## TARDBP – TAR DNA-binding protein 43, Canis lupus

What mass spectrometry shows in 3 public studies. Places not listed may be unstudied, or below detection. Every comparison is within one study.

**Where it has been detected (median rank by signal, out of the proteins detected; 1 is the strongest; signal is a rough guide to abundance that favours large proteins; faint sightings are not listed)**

mammary tumor — no. 580 of 2000 (1 study)
endothelial colony-forming cells — no. 1700 of 7200 (1 study)

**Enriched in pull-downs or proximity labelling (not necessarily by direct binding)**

anti-GFP pull-downs from MDCK-C7 cells expressing tagged human claudins or GFP | claudin 18.1 pull-down vs GFP alone | 2.4× (n=4)